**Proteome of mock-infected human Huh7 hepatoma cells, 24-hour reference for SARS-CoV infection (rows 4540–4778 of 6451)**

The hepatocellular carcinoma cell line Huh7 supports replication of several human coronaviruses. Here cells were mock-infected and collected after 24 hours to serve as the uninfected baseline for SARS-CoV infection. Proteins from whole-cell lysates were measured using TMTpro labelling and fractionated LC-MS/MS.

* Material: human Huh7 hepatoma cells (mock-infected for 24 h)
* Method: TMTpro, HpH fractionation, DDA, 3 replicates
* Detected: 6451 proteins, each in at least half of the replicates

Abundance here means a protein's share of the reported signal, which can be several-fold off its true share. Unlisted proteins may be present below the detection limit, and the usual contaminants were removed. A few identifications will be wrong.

gene	accession	name	share (ppm)
SPAG7	O75391	Sperm-associated antigen 7	19
HYPK	Q9NX55	Huntingtin-interacting protein K	19
SULT1A3	P0DMM9	Sulfotransferase 1A3	19
NXN	Q6DKJ4	Nucleoredoxin	19
OXCT1	P55809	Succinyl-CoA:3-ketoacid coenzyme A transferase 1, mitochondrial	19
MT-ND5	P03915	NADH-ubiquinone oxidoreductase chain 5	19
ANAPC4	Q9UJX5	Anaphase-promoting complex subunit 4	19
MAP3K20	Q9NYL2	Mitogen-activated protein kinase kinase kinase 20	19
AP1AR	Q63HQ0	AP-1 complex-associated regulatory protein	19
GTF2H3	Q13889	General transcription factor IIH subunit 3	19
YPEL5	P62699	Protein yippee-like 5	19
ZNF644	Q9H582	Zinc finger protein 644	19
CSNK1D	P48730	Casein kinase I isoform delta	19
TTC19	Q6DKK2	Tetratricopeptide repeat protein 19, mitochondrial	19
NAAA	Q02083	N-acylethanolamine-hydrolyzing acid amidase	19
TRMT10A	Q8TBZ6	tRNA methyltransferase 10 homolog A	19
MRPL17	Q9NRX2	Large ribosomal subunit protein bL17m	19
SENP1	Q9P0U3	Sentrin-specific protease 1	19
GALNS	P34059	N-acetylgalactosamine-6-sulfatase	19
ABHD15	Q6UXT9	Protein ABHD15	19
BUD13	Q9BRD0	BUD13 homolog	19
SELENOH	Q8IZQ5	Selenoprotein H	19
PIP5K1A	Q99755	Phosphatidylinositol 4-phosphate 5-kinase type-1 alpha	19
TMEM131	Q92545	Transmembrane protein 131	19
SIRT5	Q9NXA8	NAD-dependent protein deacylase sirtuin-5, mitochondrial	19
FCHO2	Q0JRZ9	F-BAR domain only protein 2	19
PSMG1	O95456	Proteasome assembly chaperone 1	19
NFATC2	Q13469	Nuclear factor of activated T-cells, cytoplasmic 2	19
GNA12	Q03113	Guanine nucleotide-binding protein subunit alpha-12	18
FN3KRP	Q9HA64	Ketosamine-3-kinase	18
HAUS5	O94927	HAUS augmin-like complex subunit 5	18
MARCHF5	Q9NX47	E3 ubiquitin-protein ligase MARCHF5	18
LRCH4	O75427	Leucine-rich repeat and calponin homology domain-containing protein 4	18
DR1	Q01658	Protein Dr1	18
SETD3	Q86TU7	Actin-histidine N-methyltransferase	18
SLC7A5	Q01650	Large neutral amino acids transporter small subunit 1	18
CEBPB	P17676	CCAAT/enhancer-binding protein beta	18
AK6	Q9Y3D8	Adenylate kinase isoenzyme 6	18
C19orf47	Q8N9M1	Uncharacterized protein C19orf47	18
DCAF11	Q8TEB1	DDB1- and CUL4-associated factor 11	18
ADGRE5	P48960	Adhesion G protein-coupled receptor E5	18
BCORL1	Q5H9F3	BCL-6 corepressor-like protein 1	18
CLCN5	P51795	H(+)/Cl(-) exchange transporter 5	18
CES1P1	Q9UKY3	Putative inactive carboxylesterase 4	18
PEX6	Q13608	Peroxisomal ATPase PEX6	18
GPCPD1	Q9NPB8	Glycerophosphocholine phosphodiesterase GPCPD1	18
CDK19	Q9BWU1	Cyclin-dependent kinase 19	18
KDM1B	Q8NB78	Lysine-specific histone demethylase 2	18
MAPKAPK2	P49137	MAP kinase-activated protein kinase 2	18
MAU2	Q9Y6X3	MAU2 chromatid cohesion factor homolog	18
ABCA1	O95477	Phospholipid-transporting ATPase ABCA1	18
TCF7L2	Q9NQB0	Transcription factor 7-like 2	18
RCOR3	Q9P2K3	REST corepressor 3	18
DENND4C	Q5VZ89	DENN domain-containing protein 4C	18
LETMD1	Q6P1Q0	LETM1 domain-containing protein 1	18
SYT7	O43581	Synaptotagmin-7	18
PEX11B	O96011	Peroxisomal membrane protein 11B	18
LGALS3BP	Q08380	Galectin-3-binding protein	18
AIG1	Q9NVV5	Androgen-induced gene 1 protein	18
RRP36	Q96EU6	Ribosomal RNA processing protein 36 homolog	18
GMIP	Q9P107	GEM-interacting protein	18
TANC1	Q9C0D5	Protein TANC1	18
MOB2	Q70IA6	MOB kinase activator 2	18
PPIG	Q13427	Peptidyl-prolyl cis-trans isomerase G	18
ELP4	Q96EB1	Elongator complex protein 4	18
HERPUD1	Q15011	Homocysteine-responsive endoplasmic reticulum-resident ubiquitin-like domain member 1 protein	18
FGFR2	P21802	Fibroblast growth factor receptor 2	18
TRIM69	Q86WT6	E3 ubiquitin-protein ligase TRIM69	18
ERBB3	P21860	Receptor tyrosine-protein kinase erbB-3	18
POLR1D	P0DPB6	DNA-directed RNA polymerases I and III subunit RPAC2	18
CKMT1A	P12532	Creatine kinase U-type, mitochondrial	18
UCK2	Q9BZX2	Uridine-cytidine kinase 2	18
OTUD7B	Q6GQQ9	OTU domain-containing protein 7B	18
CCNA2	P20248	Cyclin-A2	18
CPSF4	O95639	Cleavage and polyadenylation specificity factor subunit 4	18
DPAGT1	Q9H3H5	UDP-N-acetylglucosamine--dolichyl-phosphate N-acetylglucosaminephosphotransferase	18
ST7	Q9NRC1	Suppressor of tumorigenicity 7 protein	18
LPCAT1	Q8NF37	Lysophosphatidylcholine acyltransferase 1	18
ITM2C	Q9NQX7	Integral membrane protein 2C	18
DTX3L	Q8TDB6	E3 ubiquitin-protein ligase DTX3L	18
PHRF1	Q9P1Y6	PHD and RING finger domain-containing protein 1	18
LRIF1	Q5T3J3	Ligand-dependent nuclear receptor-interacting factor 1	18
RPTOR	Q8N122	Regulatory-associated protein of mTOR	18
TMEM14C	Q9P0S9	Transmembrane protein 14C	18
STAT5B	P51692	Signal transducer and activator of transcription 5B	18
TCIRG1	Q13488	V-type proton ATPase 116 kDa subunit a 3	18
TIMM10	P62072	Mitochondrial import inner membrane translocase subunit Tim10	18
GATD1	Q8NB37	Glutamine amidotransferase-like class 1 domain-containing protein 1	18
STK4	Q13043	Serine/threonine-protein kinase 4	17
YTHDC2	Q9H6S0	3'-5' RNA helicase YTHDC2	17
ZFPL1	O95159	Zinc finger protein-like 1	17
MAP3K4	Q9Y6R4	Mitogen-activated protein kinase kinase kinase 4	17
TADA3	O75528	Transcriptional adapter 3	17
PIGO	Q8TEQ8	GPI ethanolamine phosphate transferase 3, catalytic subunit	17
RAI1	Q7Z5J4	Retinoic acid-induced protein 1	17
PRKRIP1	Q9H875	PRKR-interacting protein 1	17
SMG5	Q9UPR3	Nonsense-mediated mRNA decay factor SMG5	17
MPC1	Q9Y5U8	Mitochondrial pyruvate carrier 1	17
PGK2	P07205	Phosphoglycerate kinase 2	17
DNA2	P51530	DNA replication ATP-dependent helicase/nuclease DNA2	17
PHF1	O43189	PHD finger protein 1	17
BECN1	Q14457	Beclin-1	17
UBE2V2	Q15819	Ubiquitin-conjugating enzyme E2 variant 2	17
CDIPT	O14735	CDP-diacylglycerol--inositol 3-phosphatidyltransferase	17
TXNDC11	Q6PKC3	Thioredoxin domain-containing protein 11	17
NME7	Q9Y5B8	Nucleoside diphosphate kinase homolog 7	17
USP3	Q9Y6I4	Ubiquitin carboxyl-terminal hydrolase 3	17
YIPF1	Q9Y548	Protein YIPF1	17
EEF2K	O00418	Eukaryotic elongation factor 2 kinase	17
PAG1	Q9NWQ8	Phosphoprotein associated with glycosphingolipid-enriched microdomains 1	17
SLC39A1	Q9NY26	Zinc transporter ZIP1	17
FAIM	Q9NVQ4	Fas apoptotic inhibitory molecule 1	17
RING1	Q06587	E3 ubiquitin-protein ligase RING1	17
PSEN1	P49768	Presenilin-1	17
TMEM68	Q96MH6	DGAT1/2-independent enzyme synthesizing storage lipids	17
TMEM259	Q4ZIN3	Membralin	17
GABPA	Q06546	GA-binding protein alpha chain	17
TMEM9	Q9P0T7	Proton-transporting V-type ATPase complex assembly regulator TMEM9	17
HECTD4	Q9Y4D8	Probable E3 ubiquitin-protein ligase HECTD4	17
CPQ	Q9Y646	Carboxypeptidase Q	17
MAPK12	P53778	Mitogen-activated protein kinase 12	17
OSMR	Q99650	Oncostatin-M-specific receptor subunit beta	17
VPS26B	Q4G0F5	Vacuolar protein sorting-associated protein 26B	17
SMTN	P53814	Smoothelin	17
CISD3	P0C7P0	CDGSH iron-sulfur domain-containing protein 3, mitochondrial	17
GGA3	Q9NZ52	ADP-ribosylation factor-binding protein GGA3	17
TMLHE	Q9NVH6	Trimethyllysine dioxygenase, mitochondrial	17
QTRT1	Q9BXR0	Queuine tRNA-ribosyltransferase catalytic subunit 1	17
CRYZL1	O95825	Quinone oxidoreductase-like protein 1	17
MTFR1	Q15390	Mitochondrial fission regulator 1	17
SORL1	Q92673	Sortilin-related receptor	17
TEFM	Q96QE5	Transcription elongation factor, mitochondrial	17
PPP1R21	Q6ZMI0	Protein phosphatase 1 regulatory subunit 21	17
TIMM21	Q9BVV7	Mitochondrial import inner membrane translocase subunit Tim21	17
GPX8	Q8TED1	Probable glutathione peroxidase 8	17
ING3	Q9NXR8	Inhibitor of growth protein 3	17
LYRM7	Q5U5X0	Complex III assembly factor LYRM7	17
NME2P1	O60361	Putative nucleoside diphosphate kinase	17
SLC25A42	Q86VD7	Mitochondrial coenzyme A transporter SLC25A42	17
ZNF22	P17026	Zinc finger protein 22	17
CHPF2	Q9P2E5	Chondroitin sulfate glucuronyltransferase	17
MEAK7	Q6P9B6	MTOR-associated protein MEAK7	17
SPG7	Q9UQ90	Mitochondrial inner membrane m-AAA protease component paraplegin	17
EIPR1	Q53HC9	EARP and GARP complex-interacting protein 1	17
SNX17	Q15036	Sorting nexin-17	17
FBXL12	Q9NXK8	F-box/LRR-repeat protein 12	17
ISOC2	Q96AB3	Isochorismatase domain-containing protein 2	17
UGGT2	Q9NYU1	UDP-glucose:glycoprotein glucosyltransferase 2	17
RNF113A	O15541	E3 ubiquitin-protein ligase RNF113A	17
CTSL	P07711	Procathepsin L	17
CEBPZOS	A8MTT3	Protein CEBPZOS	17
AP1S2	P56377	AP-1 complex subunit sigma-2	17
RBMX2	Q9Y388	RNA-binding motif protein, X-linked 2	17
FAM13A	O94988	Protein FAM13A	17
UNC119	Q13432	Protein unc-119 homolog A	17
UBR3	Q6ZT12	E3 ubiquitin-protein ligase UBR3	17
MAGEB2	O15479	Melanoma-associated antigen B2	17
PRKACB	P22694	cAMP-dependent protein kinase catalytic subunit beta	17
CD7	P09564	T-cell antigen CD7	17
NOMO1	Q15155	BOS complex subunit NOMO1	17
PAGR1	Q9BTK6	PAXIP1-associated glutamate-rich protein 1	17
PAPOLG	Q9BWT3	Poly(A) polymerase gamma	17
ATG2A	Q2TAZ0	Autophagy-related protein 2 homolog A	17
SNIP1	Q8TAD8	Smad nuclear-interacting protein 1	17
KAT8	Q9H7Z6	Histone acetyltransferase KAT8	17
FAM177A1	Q8N128	Protein FAM177A1	17
ARHGEF18	Q6ZSZ5	Rho guanine nucleotide exchange factor 18	17
CA5A	P35218	Carbonic anhydrase 5A, mitochondrial	16
TBC1D24	Q9ULP9	TBC1 domain family member 24	16
RAB28	P51157	Ras-related protein Rab-28	16
RRM2B	Q7LG56	Ribonucleoside-diphosphate reductase subunit M2 B	16
ZNF66	Q6ZN08	Zinc finger protein 66	16
SNRNP27	Q8WVK2	U4/U6.U5 small nuclear ribonucleoprotein 27 kDa protein	16
UXS1	Q8NBZ7	UDP-glucuronic acid decarboxylase 1	16
ACSM3	Q53FZ2	Acyl-coenzyme A synthetase ACSM3, mitochondrial	16
PPP6R1	Q9UPN7	Serine/threonine-protein phosphatase 6 regulatory subunit 1	16
GGPS1	O95749	Geranylgeranyl pyrophosphate synthase	16
PRKCD	Q05655	Protein kinase C delta type	16
MAD2L1BP	Q15013	MAD2L1-binding protein	16
TRAPPC9	Q96Q05	Trafficking protein particle complex subunit 9	16
ZNG1B	Q8IUF1	Zinc-regulated GTPase metalloprotein activator 1B	16
SMPDL3A	Q92484	Cyclic GMP-AMP phosphodiesterase SMPDL3A	16
PIK3R2	O00459	Phosphatidylinositol 3-kinase regulatory subunit beta	16
RAC3	P60763	Ras-related C3 botulinum toxin substrate 3	16
NCDN	Q9UBB6	Neurochondrin	16
FBXO7	Q9Y3I1	F-box only protein 7	16
MRPL53	Q96EL3	Large ribosomal subunit protein mL53	16
ENDOG	Q14249	Endonuclease G, mitochondrial	16
RELL1	Q8IUW5	RELT-like protein 1	16
NUBP2	Q9Y5Y2	Cytosolic Fe-S cluster assembly factor NUBP2	16
ZNF280C	Q8ND82	Zinc finger protein 280C	16
DNAJB9	Q9UBS3	DnaJ homolog subfamily B member 9	16
TBC1D2B	Q9UPU7	TBC1 domain family member 2B	16
UIMC1	Q96RL1	BRCA1-A complex subunit RAP80	16
ERO1B	Q86YB8	ERO1-like protein beta	16
LIMD2	Q9BT23	LIM domain-containing protein 2	16
CDX2	Q99626	Homeobox protein CDX-2	16
B3GLCT	Q6Y288	Beta-1,3-glucosyltransferase	16
TPST2	O60704	Protein-tyrosine sulfotransferase 2	16
TNFRSF10B	O14763	Tumor necrosis factor receptor superfamily member 10B	16
NSL1	Q96IY1	Kinetochore-associated protein NSL1 homolog	16
SPG21	Q9NZD8	Maspardin	16
NFIC	P08651	Nuclear factor 1 C-type	16
ACOT11	Q8WXI4	Acyl-coenzyme A thioesterase 11	16
ABHD4	Q8TB40	(Lyso)-N-acylphosphatidylethanolamine lipase	16
KANK2	Q63ZY3	KN motif and ankyrin repeat domain-containing protein 2	16
CHTF18	Q8WVB6	Chromosome transmission fidelity protein 18 homolog	16
SETDB1	Q15047	Histone-lysine N-methyltransferase SETDB1	16
ABHD17B	Q5VST6	Alpha/beta hydrolase domain-containing protein 17B	16
EXOG	Q9Y2C4	Nuclease EXOG, mitochondrial	16
KIF3A	Q9Y496	Kinesin-like protein KIF3A	16
ERI3	O43414	ERI1 exoribonuclease 3	16
MASTL	Q96GX5	Serine/threonine-protein kinase greatwall	16
RAB2B	Q8WUD1	Ras-related protein Rab-2B	16
BTD	P43251	Biotinidase	16
MCM3AP	O60318	Germinal-center associated nuclear protein	16
KCTD10	Q9H3F6	BTB/POZ domain-containing adapter for CUL3-mediated RhoA degradation protein 3	16
AFF4	Q9UHB7	AF4/FMR2 family member 4	16
SLC2A6	Q9UGQ3	Solute carrier family 2, facilitated glucose transporter member 6	16
CRLF3	Q8IUI8	Cytokine receptor-like factor 3	16
GGT7	Q9UJ14	Glutathione hydrolase 7	16
MIF	P14174	Macrophage migration inhibitory factor	16
GNG12	Q9UBI6	Guanine nucleotide-binding protein G(I)/G(S)/G(O) subunit gamma-12	16
UNC13B	O14795	Protein unc-13 homolog B	16
CHCHD2	Q9Y6H1	Coiled-coil-helix-coiled-coil-helix domain-containing protein 2	16
FAM83H	Q6ZRV2	Protein FAM83H	16
WASF1	Q92558	Actin-binding protein WASF1	16
RNF121	Q9H920	E3 ubiquitin ligase RNF121	16
ABHD11	Q8NFV4	sn-1-specific diacylglycerol lipase ABHD11	16
SLC39A6	Q13433	Zinc transporter ZIP6	16
BRPF3	Q9ULD4	Bromodomain and PHD finger-containing protein 3	16
ATE1	O95260	Arginyl-tRNA--protein transferase 1	16
C1GALT1C1	Q96EU7	C1GALT1-specific chaperone 1	16
NCOA2	Q15596	Nuclear receptor coactivator 2	16
STAT2	P52630	Signal transducer and activator of transcription 2	16
VPS39	Q96JC1	Vam6/Vps39-like protein	16
ZZEF1	O43149	Zinc finger ZZ-type and EF-hand domain-containing protein 1	16
SFXN5	Q8TD22	Sideroflexin-5	16
TMEM63B	Q5T3F8	Mechanosensitive cation channel TMEM63B	16